Protein abundance in the hippocampus of adult THY-Tau22 mice whose mothers ate a standard chow diet during lactation (1 to 358 of 3229)

THY-Tau22 mice carry a human tau transgene with two disease-associated mutations, expressed in neurons from the Thy1 promoter, and gradually develop tau pathology and memory decline. These offspring came from dams fed standard chow (13.6% fat) while nursing, then ate chow themselves after weaning. They are the reference group for offspring of dams given a high-fat diet during lactation. Hippocampi were taken from males and females at 4 and 7 months of age, around the onset of tau pathology and of cognitive impairment.

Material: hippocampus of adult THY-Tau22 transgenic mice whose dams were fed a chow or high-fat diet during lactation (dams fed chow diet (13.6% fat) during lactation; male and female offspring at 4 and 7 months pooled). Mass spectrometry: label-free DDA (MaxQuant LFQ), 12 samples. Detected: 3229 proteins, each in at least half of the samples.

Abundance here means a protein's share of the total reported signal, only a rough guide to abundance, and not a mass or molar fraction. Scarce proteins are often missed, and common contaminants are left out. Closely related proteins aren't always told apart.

rank	gene	share (%)	seen_in
1	Gapdh	1.7	12/12
2	Actg1	1.7	12/12
3	Tuba1a	1.6	12/12
4	Tubb2a	1.5	12/12
5	Plp1	1.3	12/12
6	Tubb4b	1.3	12/12
7	Actb	0.94	12/12
8	Atp1a3	0.81	12/12
9	Mbp	0.8	12/12
10	Ywhaz	0.7	12/12
11	Ppia	0.68	12/12
12	Dpysl2	0.65	12/12
13	Atp1b1	0.64	12/12
14	Ckb	0.64	12/12
15	Tuba1b	0.62	12/12
16	Tpi1	0.6	12/12
17	Atp5f1b	0.6	12/12
18	Aldoa	0.58	12/12
19	H2bc4/H2bc14/H2bc9/…	0.56	12/12
20	Camk2a	0.52	12/12
21	Hist1h2af/Hist1h2ap/Hist1h2ao/…	0.51	12/12
22	Mdh2	0.49	12/12
23	Cnp	0.48	12/12
24	Pkm	0.48	12/12
25	Mapt	0.47	12/12
26	Gnao1	0.47	12/12
27	Tuba4a	0.47	12/12
28	Atp5f1a	0.46	12/12
29	Thy1	0.46	12/12
30	Calm3/Calm2/Calm1	0.45	12/12
31	Mdh1	0.43	12/12
32	Tmsb4x	0.43	12/12
33	Slc25a3	0.4	12/12
34	Slc1a2	0.4	12/12
35	Eno1	0.37	12/12
36	Atp6v1b2	0.36	12/12
37	Hspa8	0.36	12/12
38	Syn2	0.36	12/12
39	Ppp3ca	0.36	12/12
40	Tubb5	0.35	12/12
41	Rab3a	0.35	12/12
42	Slc25a4	0.35	12/12
43	Eef1a1	0.34	12/12
44	Gpi	0.34	12/12
45	Uchl1	0.34	12/12
46	Glul	0.33	12/12
47	Pebp1	0.33	12/12
48	Tubb6	0.31	12/12
49	Cplx2	0.31	12/12
50	Stxbp1	0.3	12/12
51	Pgam1	0.29	12/12
52	Got2	0.29	12/12
53	Syn1	0.28	12/12
54	Hsp90ab1	0.27	12/12
55	Rab6b	0.27	12/12
56	Dnm1	0.27	12/12
57	Cfl1	0.27	12/12
58	Vdac1	0.27	12/12
59	Gnb1	0.26	12/12
60	Alb	0.26	12/12
61	Nsf	0.25	12/12
62	Ldhb	0.25	12/12
63	Eno2	0.25	12/12
64	Pgk1	0.25	12/12
65	Tubb4a	0.25	12/12
66	Aco2	0.25	12/12
67	Cltc	0.25	12/12
68	Nme2	0.24	12/12
69	Syp	0.24	12/12
70	Ywhae	0.24	12/12
71	Mtco2	0.24	12/12
72	Tubb3	0.24	12/12
73	Ywhag	0.24	12/12
74	Cs	0.23	12/12
75	Atp6v1a	0.23	12/12
76	Cox6a1	0.23	12/12
77	Dbi	0.22	12/12
78	Gap43	0.22	12/12
79	Arf3	0.22	12/12
80	Stx1b	0.21	12/12
81	Vamp2	0.21	12/12
82	Syt1	0.21	12/12
83	Sncb	0.21	12/12
84	H4c1	0.21	12/12
85	Fkbp1a	0.2	12/12
86	Mtatp8	0.2	12/12
87	Gstp1/Gstp2	0.2	12/12
88	Slc1a3	0.2	12/12
89	Ldha	0.2	12/12
90	Ckmt1	0.19	12/12
91	Crym	0.19	12/12
92	Basp1	0.19	12/12
93	Prdx5	0.19	12/12
94	Cox6c	0.19	12/12
95	Gnb2	0.19	12/12
96	Snca	0.19	12/12
97	Mif	0.19	12/12
98	Got1	0.19	12/12
99	Atp1a1	0.18	12/12
100	Cox6b1	0.18	12/12
101	Cse1l	0.18	12/12
102	Idh3a	0.18	12/12
103	Pdhb	0.18	12/12
104	Mog	0.17	12/12
105	Ppp2r1a	0.17	12/12
106	Gpm6a	0.17	12/12
107	Snap25	0.17	12/12
108	Hpca	0.17	12/12
109	Ca2	0.16	12/12
110	Hk1	0.16	12/12
111	Gstm1	0.16	12/12
112	Sod1	0.16	12/12
113	Camk2b	0.16	12/12
114	Atp5pd	0.16	12/12
115	Cox5a	0.16	12/12
116	Prdx1	0.16	12/12
117	Pdha1	0.16	12/12
118	Atp1b2	0.16	12/12
119	Atp5po	0.16	12/12
120	Uqcrc1	0.16	12/12
121	Atp6v0d1	0.16	12/12
122	Epb41l2	0.15	12/12
123	Crmp1	0.15	12/12
124	Gdi1	0.15	12/12
125	Cox4i1	0.15	12/12
126	Sptan1	0.15	12/12
127	Aldoc	0.15	12/12
128	Prdx6	0.15	12/12
129	Dynll2	0.15	12/12
130	Arpc1a	0.15	12/12
131	Gfap	0.14	12/12
132	Pfn1	0.14	12/12
133	Tubb2b	0.14	10/12
134	Pfn2	0.14	12/12
135	Dlat	0.14	12/12
136	Ywhah	0.14	12/12
137	Pacsin1	0.14	12/12
138	Ndufa4	0.14	12/12
139	Ap2m1	0.14	12/12
140	Septin7	0.14	12/12
141	Arhgdia	0.14	12/12
142	Atp6v1e1	0.14	12/12
143	Napb	0.14	12/12
144	Nefl	0.13	12/12
145	Hsp90aa1	0.13	12/12
146	Lyst	0.13	8/12
147	Atp6v0a1	0.13	12/12
148	Slc25a5	0.13	12/12
149	Atp1a2	0.12	12/12
150	Rac1	0.12	12/12
151	Prdx2	0.12	12/12
152	Eef1a2	0.12	12/12
153	Abat	0.12	12/12
154	Ap2a2	0.12	12/12
155	Glud1	0.12	12/12
156	Cntn1	0.12	12/12
157	Slc6a1	0.12	12/12
158	Uqcrc2	0.12	12/12
159	Capza2	0.11	12/12
160	Nptn	0.11	12/12
161	Actr2	0.11	12/12
162	Ncdn	0.11	12/12
163	Mapk1	0.11	12/12
164	Vdac2	0.11	12/12
165	Vsnl1	0.11	12/12
166	Sptbn1	0.11	12/12
167	H1-4	0.11	12/12
168	Sod2	0.11	12/12
169	Hspd1	0.11	12/12
170	Nrgn	0.11	12/12
171	Actr3	0.11	12/12
172	Ap2b1	0.11	12/12
173	Acat1	0.11	12/12
174	Atp6v1g2	0.11	12/12
175	Nefm	0.11	12/12
176	Hspe1	0.11	12/12
177	Ppp3r1	0.11	12/12
178	Atp5mf	0.1	12/12
179	Ahcyl1	0.1	12/12
180	Gpm6b	0.1	12/12
181	Cd81	0.1	12/12
182	Atp2b1	0.1	12/12
183	Map2k1	0.1	12/12
184	Rab1a	0.1	12/12
185	Slc25a12	0.1	12/12
186	Ywhab	0.1	12/12
187	Syngr3	0.099	12/12
188	Sh3gl2	0.098	12/12
189	Tnr	0.098	12/12
190	Rhoa	0.098	12/12
191	Park7	0.097	12/12
192	2900026A02Rik	0.096	12/12
193	Ywhaq	0.095	12/12
194	Slc17a7	0.095	12/12
195	Cyc1	0.095	12/12
196	Ndrg2	0.095	12/12
197	Cox7a2	0.095	12/12
198	Prkcg	0.095	12/12
199	Atp5mg	0.094	12/12
200	Map2	0.094	12/12
201	Arpc4	0.094	12/12
202	Ncam1	0.093	12/12
203	Hint1	0.093	12/12
204	Uba1	0.093	12/12
205	Atp5pf	0.093	12/12
206	Hmgb1	0.092	12/12
207	Idh3g	0.092	12/12
208	Map1a	0.092	12/12
209	Vdac3	0.092	12/12
210	Cpne6	0.091	12/12
211	Qdpr	0.091	12/12
212	Ina	0.091	12/12
213	Pygb	0.091	12/12
214	Sh3bgrl3	0.09	12/12
215	Atp5pb	0.089	12/12
216	Arpc3	0.089	12/12
217	Idh3b	0.088	12/12
218	Snap91	0.088	12/12
219	Uqcrh	0.086	12/12
220	Gm49601	0.086	12/12
221	Cisd1	0.086	12/12
222	Vcp	0.086	12/12
223	Hspa4	0.085	12/12
224	Tppp	0.085	12/12
225	Suclg1	0.084	12/12
226	Uqcrfs1	0.084	12/12
227	Camkv	0.084	12/12
228	Dnajc5	0.084	12/12
229	Fscn1	0.084	12/12
230	Atp5me	0.083	12/12
231	Aldh5a1	0.083	12/12
232	Prune1	0.082	12/12
233	Pfkm	0.081	12/12
234	Dld	0.081	12/12
235	Gpd2	0.08	12/12
236	Tkt	0.08	12/12
237	Bcan	0.08	12/12
238	Ndufs1	0.079	12/12
239	Otub1	0.079	12/12
240	Nfasc	0.079	12/12
241	Tpm3	0.078	12/12
242	Acot7	0.078	12/12
243	Cap1	0.078	12/12
244	Dnm2	0.077	12/12
245	Map6	0.077	12/12
246	Ak1	0.077	12/12
247	Rhob	0.076	12/12
248	Ran	0.076	12/12
249	Add1	0.076	12/12
250	Dlst	0.076	12/12
251	Cox7c	0.076	12/12
252	Ndufa8	0.075	12/12
253	Capzb	0.075	12/12
254	Atp2a2	0.075	12/12
255	Sirpa	0.075	12/12
256	Gstm5	0.075	12/12
257	Wdr1	0.074	12/12
258	Rab2a	0.074	12/12
259	Cnrip1	0.073	12/12
260	Rab3c	0.073	12/12
261	Tufm	0.072	12/12
262	Pafah1b2	0.072	12/12
263	Hnrnpa2b1	0.071	12/12
264	Syngr1	0.071	8/12
265	Cycs	0.07	12/12
266	Gng2	0.07	12/12
267	Amph	0.07	12/12
268	Sipa1l2	0.069	12/12
269	Atp6v1h	0.069	12/12
270	Rab14	0.069	12/12
271	Arpc2	0.068	12/12
272	Phyhip	0.068	12/12
273	Slc25a22	0.068	12/12
274	Ppp2ca	0.068	12/12
275	Hspa12a	0.068	12/12
276	Psap	0.068	12/12
277	Atp5f1c	0.067	12/12
278	Gatd3	0.067	12/12
279	Ndufs2	0.067	12/12
280	Fabp5	0.067	12/12
281	Septin3	0.066	12/12
282	Sptbn2	0.066	12/12
283	Ube2n	0.066	12/12
284	Ap2a1	0.066	12/12
285	S100b	0.065	12/12
286	Sucla2	0.065	12/12
287	Hnrnpk	0.065	12/12
288	Pcmt1	0.064	12/12
289	Ndufs3	0.064	12/12
290	Coro1a	0.063	12/12
291	Tceal3	0.063	12/12
292	Cadm3	0.063	12/12
293	Napg	0.063	12/12
294	Calr	0.062	12/12
295	Ddah1	0.062	12/12
296	Sv2b	0.062	12/12
297	Sdha	0.062	12/12
298	Dbn1	0.062	12/12
299	Uqcrq	0.061	12/12
300	Map1lc3b	0.061	12/12
301	Mtpn	0.061	12/12
302	Txn	0.061	12/12
303	Gng12	0.061	12/12
304	Mapre3	0.061	12/12
305	Ndufv1	0.06	12/12
306	Pfkl	0.06	12/12
307	Ndufa6	0.06	12/12
308	Synj1	0.06	12/12
309	Actn1	0.059	12/12
310	Slc3a2	0.059	12/12
311	Sirt2	0.059	12/12
312	Cadps	0.059	12/12
313	Map1b	0.059	12/12
314	Dstn	0.059	12/12
315	Pcbp1	0.059	12/12
316	Prdx3	0.059	12/12
317	Atp6v1c1	0.058	12/12
318	Ppm1e	0.058	12/12
319	Eef2	0.058	12/12
320	Ndufa9	0.057	12/12
321	Pdxk	0.057	12/12
322	Ppp1cb	0.057	12/12
323	Negr1	0.057	12/12
324	Sv2a	0.057	12/12
325	H2az2/H2az1	0.057	12/12
326	Cadm2	0.057	12/12
327	Eif4a2	0.057	12/12
328	Eif5a	0.057	12/12
329	Opcml	0.057	12/12
330	Gnai1	0.056	12/12
331	Ptges3	0.056	12/12
332	Icam5	0.056	12/12
333	Csrp1	0.056	12/12
334	Gls	0.056	12/12
335	Cltb	0.055	12/12
336	Syngap1	0.055	12/12
337	Ptprz1	0.055	12/12
338	Dynll1	0.055	12/12
339	Fh	0.055	12/12
340	Uqcrb	0.055	12/12
341	Prkcb	0.055	12/12
342	Taldo1	0.054	12/12
343	Plin3	0.054	10/12
344	Prnp	0.054	12/12
345	Rap1a	0.054	12/12
346	Ogdh	0.054	12/12
347	Ube2v2	0.054	12/12
348	Immt	0.053	12/12
349	Dpysl3	0.053	12/12
350	Atp6v1d	0.053	12/12
351	Hnrnpa3	0.053	12/12
352	Oxct1	0.053	12/12
353	Ppp3cb	0.053	12/12
354	Ndufb4	0.053	12/12
355	Phb1	0.053	12/12
356	Rab5a	0.053	12/12
357	Rab10	0.052	12/12
358	Cyfip2	0.052	12/12

Alongside glycolytic enzymes, actin and tubulins, the top of the list mixes oligodendrocyte myelin proteins (Plp1, Mbp, Cnp) with neuronal and synaptic markers such as Camk2a, Thy1, synapsin-2, Rab3a and the neuronal Na+/K+-ATPase alpha-3 subunit, as expected for hippocampus. Tau (Mapt) ranks high, possibly helped by the human tau transgene sharing peptides with the mouse protein.